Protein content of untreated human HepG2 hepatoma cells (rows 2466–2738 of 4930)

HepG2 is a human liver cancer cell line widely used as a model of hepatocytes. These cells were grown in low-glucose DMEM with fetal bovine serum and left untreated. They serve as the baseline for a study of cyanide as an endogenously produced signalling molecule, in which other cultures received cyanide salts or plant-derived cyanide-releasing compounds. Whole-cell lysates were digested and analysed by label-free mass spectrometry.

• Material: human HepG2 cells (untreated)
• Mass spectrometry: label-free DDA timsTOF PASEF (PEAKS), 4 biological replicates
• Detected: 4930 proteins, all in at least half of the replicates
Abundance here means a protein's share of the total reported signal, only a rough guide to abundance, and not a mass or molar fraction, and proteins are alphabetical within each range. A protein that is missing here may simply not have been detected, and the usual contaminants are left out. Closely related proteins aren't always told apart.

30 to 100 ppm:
AAK1; AAMP; ABCF2; ABI1; ACAD11; ACSS1; ACSS2; ADAM10; ADH4; AGL; AIF1L; AKR1B1; ANKFY1; AP1G1; AP2A2; APPL1; ARFGAP1; ARHGAP12; ARID3B; ARMC6; ARPC5; ARSA; ASGR2.
ATE1; ATRX; BAG3; BCAT1; BPNT1; BRCC3; BUD13; C11orf54; C1orf122; C8orf82; CAMLG; CAP2; CAPG; CBX1; CCDC93; CCNB1; CCS; CDC27; CDK5RAP2; CDK7; CENPB; CEP350; CEP43.
CGNL1; CHCHD6; COG2; CPSF2; CPSF4; CREB1; CRK; CRTC3; CRYL1; CWC22; D2HGDH; DARS2; DERL1; DHX29; DHX38; DLG1; DOHH; DPP9; EGLN1; EHD1; EHMT1; EIF2B5; ENDOG.
EP400; EPB41L1; ESS2; FAF1; FAM8A1; FAM98C; FOXO1; FOXRED1; FUCA1; FYCO1; GATB; GCLM; GFER; GHDC; GIPC2; GLT8D1; GLUL; GMPPB; GPRC5C; HAAO; HAX1; HDAC2; HGS.
HIRIP3; HKDC1; HMGN1; HOOK3; HS1BP3; HSD17B8; HSPG2; IDE; ILKAP; INTS7; IRF3; ISOC1; ITGA6; ITSN1; KANK1; KANK4; KHK; KLC2; KLHL22; KRI1; LAS1L; LDHD; LGALS7.
LMF2; LNPK; LPP; LRIF1; LSM4; MAEA; MAOB; MAP1S; MAP2K1; MDN1; ME2; METTL3; MFN2; MGRN1; MMAB; MMP15; MOB1B; MOCOS; MORC3; MRGBP; MRI1; MRPL16; MRPL55.
MRPS21; MTTP; MYO19; NAA50; NACC1; NAGLU; NAMPT; NBN; NDUFA12; NDUFA7; NDUFAF2; NDUFAF7; NIPSNAP2; NOL9; NUBPL; NVL; OBSL1; P3H3; PDF; PDPR; PGM2; PHF2; PIGK.
PIGT; PLOD3; PLXNB2; PML; PNKP; POLR1B; POLR2C; POLR3A; POP7; PPFIA1; PPP6R2; PRPSAP1; PSEN1; PSMB8; PSME4; PTBP3; PTGR3; PTP4A2; PTPN23; PTPRF; PXN; QPCTL; RAB2A.
RAP1B; RBM12B; RCN1; REEP6; RFC2; RIPK2; RNF213; RPL26L1; RPRD1A; RPS27L; RPS4Y1; RSBN1L; RSF1; SCAMP1; SDHB; SETD1A; SFN; SFXN3; SIN3A; SKIDA1; SKP1; SLBP; SLC27A2.
SLC5A6; SLMAP; SMAP; SMARCD1; SNAP29; SNX12; SP1; SPTB; SPTLC2; SQOR; SRCAP; SRP9; SRRM1; STRN4; SUCLA2; SUMF1; TACC1; TAF15; TAF9; TARS2; TBC1D10B; TBC1D15; TCEA3.
TERF2IP; TEX10; TFPI; TIGAR; TIMM23; TIMM29; TM9SF1; TM9SF2; TMCO1; TOE1; TOX4; TRAPPC12; TRIM47; TRIP11; TRMT1L; TUBAL3; TUBB4B; TXLNG; UBE2G2; UBR4; UBR5; UFM1; UTP4.
VASN; VPS26A; VRK1; WASF2; WDHD1; WDR36; WDR55; WNK1; XAB2; XPO7; XRCC1; YKT6; YPEL5; YTHDF3; ZFYVE16; ZNF512; ZNF629; ZNF830; ZPR1; ZW10.